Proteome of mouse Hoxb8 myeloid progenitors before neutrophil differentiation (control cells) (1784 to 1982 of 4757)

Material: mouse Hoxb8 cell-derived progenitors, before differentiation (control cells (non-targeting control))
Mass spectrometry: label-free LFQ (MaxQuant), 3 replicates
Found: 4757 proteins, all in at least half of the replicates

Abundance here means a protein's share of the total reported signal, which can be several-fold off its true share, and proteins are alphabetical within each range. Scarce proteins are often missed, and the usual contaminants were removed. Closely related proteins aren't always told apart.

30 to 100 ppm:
Gene name	Description
Abi1	Abl interactor 1
Acaca	Acetyl-CoA carboxylase 1
Acad9	Complex I assembly factor ACAD9, mitochondrial
Acadm	Medium-chain specific acyl-CoA dehydrogenase, mitochondrial
Adissp	Adipose-secreted signaling protein
Adprh	ADP-ribosylhydrolase ARH1
Ahctf1	Protein ELYS
Ak3	GTP:AMP phosphotransferase AK3, mitochondrial
Alox5ap	Arachidonate 5-lipoxygenase-activating protein
Ap2m1	AP-2 complex subunit mu
Apip	Methylthioribulose-1-phosphate dehydratase
Arhgap45	Rho GTPase-activating protein 45
Arhgef1	Rho guanine nucleotide exchange factor 1
Arrb2	Beta-arrestin-2
Atg7	Ubiquitin-like modifier-activating enzyme ATG7
Atp6ap1	V-type proton ATPase subunit S1
Baz1a	Bromodomain adjacent to zinc finger domain protein 1A
Bud31	Protein BUD31 homolog
Calcoco1	Calcium-binding and coiled-coil domain-containing protein 1
Cars1	Cysteine--tRNA ligase, cytoplasmic
Casp1	Caspase-1
Cbr1	Carbonyl reductase [NADPH] 1
Cdca2	Cell division cycle-associated protein 2
Chaf1a	Chromatin assembly factor 1 subunit A
Chmp5	Charged multivesicular body protein 5
Cisd1	CDGSH iron-sulfur domain-containing protein 1
Cks2	Cyclin-dependent kinases regulatory subunit 2
Cmss1	Protein CMSS1
Coa3	Cytochrome c oxidase assembly factor 3 homolog, mitochondrial
Comtd1	Catechol O-methyltransferase domain-containing protein 1
Cops6	COP9 signalosome complex subunit 6
Coro2a	Coronin-2A
Crkl	Crk-like protein
Csk	Tyrosine-protein kinase CSK
Ctbp1	C-terminal-binding protein 1
Ctbp2	C-terminal-binding protein 2
Cul4b	Cullin-4B
Cyfip2	Cytoplasmic FMR1-interacting protein 2
Dctn1	Dynactin subunit 1
Dcun1d1	DCN1-like protein 1
Ddt	D-dopachrome decarboxylase
Ddx23	Probable ATP-dependent RNA helicase DDX23
Ddx47	Probable ATP-dependent RNA helicase DDX47
Ddx56	Probable ATP-dependent RNA helicase DDX56
Denr	Density-regulated protein
Dnttip2	Deoxynucleotidyltransferase terminal-interacting protein 2
Dync1i2	Cytoplasmic dynein 1 intermediate chain 2
Emc2	ER membrane protein complex subunit 2
Emc7	Endoplasmic reticulum membrane protein complex subunit 7
Endod1	Endonuclease domain-containing 1 protein
Erap1	Endoplasmic reticulum aminopeptidase 1
Erg	Transcriptional regulator ERG
Exosc4	Exosome complex component RRP41
Fam98b	Protein FAM98B
Fmnl1	Formin-like protein 1
Fmr1	Fragile X messenger ribonucleoprotein 1
Fnbp1	Formin-binding protein 1
Fxn	Frataxin, mitochondrial
Gabarapl2	Gamma-aminobutyric acid receptor-associated protein-like 2
Gba1	Lysosomal acid glucosylceramidase
Gcat	2-amino-3-ketobutyrate coenzyme A ligase, mitochondrial
Gcsh	Glycine cleavage system H protein, mitochondrial
Gfus	GDP-L-fucose synthase
Ggh	Gamma-glutamyl hydrolase
Gid8	Glucose-induced degradation protein 8 homolog
Glrx	Glutaredoxin-1
Gmip	GEM-interacting protein
Grwd1	Glutamate-rich WD repeat-containing protein 1
Gtf3c5	General transcription factor 3C polypeptide 5
Gtpbp1	GTP-binding protein 1
Hdac2	Histone deacetylase 2
Hspa1a/Hspa1b	Heat shock 70 kDa protein 1A
Htra2	Serine protease HTRA2, mitochondrial
Ik	Protein Red
Ikzf1	DNA-binding protein Ikaros
Impdh1	Inosine-5'-monophosphate dehydrogenase 1
Ints3	Integrator complex subunit 3
Isoc1	Isochorismatase domain-containing protein 1
Isoc2a	Isochorismatase domain-containing protein 2A
Kctd12	BTB/POZ domain-containing protein KCTD12
Kdm3b	Lysine-specific demethylase 3B
Kgd4	Alpha-ketoglutarate dehydrogenase component 4
Kif15	Kinesin-like protein KIF15
Kit	Mast/stem cell growth factor receptor Kit
Lamtor1	Ragulator complex protein LAMTOR1
Larp7	La-related protein 7
Lmnb2	Lamin-B2
Lrrc40	Leucine-rich repeat-containing protein 40
Lrrfip1	Leucine-rich repeat flightless-interacting protein 1
LRWD1	Leucine-rich repeat and WD repeat-containing protein 1
Lyn	Tyrosine-protein kinase Lyn
Magt1	Dolichyl-diphosphooligosaccharide--protein glycosyltransferase subunit MAGT1
Map2	Microtubule-associated protein 2
Mcts1	Malignant T-cell-amplified sequence 1
Mdn1	Midasin
Mix23	Protein MIX23
Mlkl	Mixed lineage kinase domain-like protein
Mrpl27	Large ribosomal subunit protein bL27m
Mrpl4	Large ribosomal subunit protein uL4m
Mrps16	Small ribosomal subunit protein bS16m
Mrps30	Large ribosomal subunit protein mL65
Mrps9	Small ribosomal subunit protein uS9m
Ndufa2	NADH dehydrogenase [ubiquinone] 1 alpha subcomplex subunit 2
Ndufaf2	NADH dehydrogenase [ubiquinone] 1 alpha subcomplex assembly factor 2
Ndufb5	NADH dehydrogenase [ubiquinone] 1 beta subcomplex subunit 5, mitochondrial
Ndufb6	NADH dehydrogenase [ubiquinone] 1 beta subcomplex subunit 6
Nedd4l	E3 ubiquitin-protein ligase NEDD4-like
Nip7	60S ribosome subunit biogenesis protein NIP7 homolog
Nop14	Nucleolar protein 14
Nras	GTPase NRas
Nt5c	5'(3')-deoxyribonucleotidase, cytosolic type
Nucks1	Nuclear ubiquitous casein and cyclin-dependent kinase substrate 1
Nup35	Nucleoporin NUP35
Nup37	Nucleoporin Nup37
Nup50	Nuclear pore complex protein Nup50
Nup88	Nuclear pore complex protein Nup88
Nxf1	Nuclear RNA export factor 1
Opa1	Dynamin-like GTPase OPA1, mitochondrial
Osgep	tRNA N6-adenosine threonylcarbamoyltransferase
Papola	Poly(A) polymerase alpha
Pdcd2	Programmed cell death protein 2
Pef1	Peflin
Pfkfb3	6-phosphofructo-2-kinase/fructose-2,6-biphosphatase 3
Pgrmc2	Membrane-associated progesterone receptor component 2
Phf6	PHD finger protein 6
Pitpnb	Phosphatidylinositol transfer protein beta isoform
Plscr3	Phospholipid scramblase 3
Pola1	DNA polymerase alpha catalytic subunit
Pole3	DNA polymerase epsilon subunit 3
Polr1e	DNA-directed RNA polymerase I subunit RPA49
Polr2i	DNA-directed RNA polymerase II subunit RPB9
Polr2l	DNA-directed RNA polymerases I, II, and III subunit RPABC5
Ppil3	Peptidyl-prolyl cis-trans isomerase-like 3
Ppp1r8	Nuclear inhibitor of protein phosphatase 1
Ppp2r2a	Serine/threonine-protein phosphatase 2A 55 kDa regulatory subunit B alpha isoform
Ppp2r5a	Serine/threonine-protein phosphatase 2A 56 kDa regulatory subunit alpha isoform
Ppp5c	Serine/threonine-protein phosphatase 5
Ppp6r1	Serine/threonine-protein phosphatase 6 regulatory subunit 1
Prkdc	DNA-dependent protein kinase catalytic subunit
Prorp	Mitochondrial ribonuclease P catalytic subunit
Prpf3	U4/U6 small nuclear ribonucleoprotein Prp3
Prpf6	Pre-mRNA-processing factor 6
Ptpn12	Tyrosine-protein phosphatase non-receptor type 12
Pum2	Pumilio homolog 2
Pwp1	Periodic tryptophan protein 1 homolog
Rab5a	Ras-related protein Rab-5A
Rab8a	Ras-related protein Rab-8A
Ranbp3	Ran-binding protein 3
Rap1a	Ras-related protein Rap-1A
Rbx1	E3 ubiquitin-protein ligase RBX1
Reps1	RalBP1-associated Eps domain-containing protein 1
Rfc3	Replication factor C subunit 3
Rfc5	Replication factor C subunit 5
Ripk3	Receptor-interacting serine/threonine-protein kinase 3
Rnf2	E3 ubiquitin-protein ligase RING2
Rpf2	Ribosome production factor 2 homolog
Rps6ka2	Ribosomal protein S6 kinase alpha-2
Rrp1	Ribosomal RNA processing protein 1 homolog A
Rrp12	RRP12-like protein
Samm50	Sorting and assembly machinery component 50 homolog
Sbds	Ribosome maturation protein SBDS
Scaf8	SR-related and CTD-associated factor 8
Sdcbp	Syntenin-1
Sec11c	Signal peptidase complex catalytic subunit SEC11C
Sec63	Translocation protein SEC63 homolog
Serf2	Small EDRK-rich factor 2
Sfr1	Swi5-dependent recombination DNA repair protein 1 homolog
Sms	Spermine synthase
Snx12	Sorting nexin-12
Snx9	Sorting nexin-9
Sp110	Sp110 nuclear body protein
Spen	Msx2-interacting protein
Spout1	28S rRNA (uridine-N(3))-methyltransferase
Sptlc1	Serine palmitoyltransferase 1
Stx12	Syntaxin-12
Syk	Tyrosine-protein kinase SYK
Synj2bp	Synaptojanin-2-binding protein
Tacc3	Transforming acidic coiled-coil-containing protein 3
Tbc1d15	TBC1 domain family member 15
Tex10	Testis-expressed protein 10
Thoc5	THO complex subunit 5 homolog
Timm8a1	Mitochondrial import inner membrane translocase subunit Tim8 A
Tiprl	TIP41-like protein
Tmco1	Calcium load-activated calcium channel
Tmem165	Putative divalent cation/proton antiporter TMEM165
Trip11	Thyroid hormone receptor interactor 11
Trmt2a	tRNA (uracil-5-)-methyltransferase homolog A
Tsfm	Elongation factor Ts, mitochondrial
Tubg1/Tubg2	Tubulin gamma-1 chain
Ubqln2	Ubiquilin-2
Ugp2	UTP--glucose-1-phosphate uridylyltransferase
Ugt1a7	UDP-glucuronosyltransferase 1A7
Usp15	Ubiquitin carboxyl-terminal hydrolase 15
Utp3	Something about silencing protein 10
Vma12	Vacuolar ATPase assembly protein VMA12
Wdhd1	WD repeat and HMG-box DNA-binding protein 1
Zc3h11a	Zinc finger CCCH domain-containing protein 11A
Znrd2	Protein ZNRD2
Zw10	Centromere/kinetochore protein zw10 homolog